## Tfap2b, Transcription factor AP-2-beta, Mus musculus

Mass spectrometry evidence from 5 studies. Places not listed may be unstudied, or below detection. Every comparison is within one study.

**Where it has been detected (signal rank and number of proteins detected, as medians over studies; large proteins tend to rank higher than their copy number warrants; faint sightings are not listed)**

  neuroblastoma tumor [no. 2400 of 8200 (2 studies, 1600 to 3200)]
  retina [no. 3800 of 6800 (2 studies, 3700 to 3800)]
  kidney [no. 3900 of 6800 (1 study)]